**At2g34050 (ATP synthase mitochondrial F1 complex assembly factor 1), Arabidopsis thaliana**

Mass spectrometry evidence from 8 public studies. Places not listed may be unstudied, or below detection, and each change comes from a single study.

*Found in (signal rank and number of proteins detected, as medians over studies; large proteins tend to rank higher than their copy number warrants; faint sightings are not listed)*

* root [#2600 of 7600 (3 studies, 2000 to 3400)]
* whole plant [#5400 of 8500 (2 studies, 4000 to 6900)]

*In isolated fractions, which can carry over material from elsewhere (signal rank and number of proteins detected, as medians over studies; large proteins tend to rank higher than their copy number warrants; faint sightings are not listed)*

* cell suspension culture, soluble fraction [#1500 of 6000 (1 study)]

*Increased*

* ciaf1-1 mutant vs wild type Col-0 — leaves of mature rosette of Arabidopsis thaliana — 1.4× (n=2)
* 24 h white light vs 0 h (etiolated) — whole seedlings of Arabidopsis thaliana Col-0 grown 3 days in the dark — 4.3× (n=3)
* 48 h white light vs 0 h (etiolated) — whole seedlings of Arabidopsis thaliana Col-0 grown 3 days in the dark — 10× (n=3)
* 72 h white light vs 0 h (etiolated) — whole seedlings of Arabidopsis thaliana Col-0 grown 3 days in the dark — 16× (n=3)
* 96 h white light vs 0 h (etiolated) — whole seedlings of Arabidopsis thaliana Col-0 grown 3 days in the dark — 17× (n=3)

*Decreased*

* carbon starvation vs control with carbon — Arabidopsis thaliana Col-0 plants — 1.7× (n=4)
* nitrogen starvation vs control with nitrogen — Arabidopsis thaliana Col-0 plants — 2.5× (n=4)
* nitrogen starvation vs control with nitrogen, in atg7 knockout — Arabidopsis thaliana plants — quantified only in atg7 control (n=4)
* nitrogen starvation vs control with nitrogen, in atg8 nine-gene mutant — Arabidopsis thaliana plants — 3.5× (n=4)